Title: Homo sapiens CDKL3 (Cyclin-dependent kinase-like 3) [Q8IVW4]

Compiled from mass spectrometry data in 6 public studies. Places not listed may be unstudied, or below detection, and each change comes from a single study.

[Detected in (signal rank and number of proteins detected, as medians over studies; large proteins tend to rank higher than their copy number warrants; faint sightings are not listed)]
- blood serum: #270 of 480 (2 studies, 240 to 310)
- Jurkat cells: #4900 of 7500 (1 study)

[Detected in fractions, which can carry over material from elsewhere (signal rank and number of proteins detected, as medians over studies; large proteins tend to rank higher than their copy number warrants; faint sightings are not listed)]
- blood plasma, depleted of abundant proteins: #380 of 2300 (2 studies, 300 to 460)

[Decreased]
- human Calu-3 lung adenocarcinoma cells | ancestral SARS-CoV-2 (7 days) vs UV-inactivated ancestral virus | 1.6x (n=3)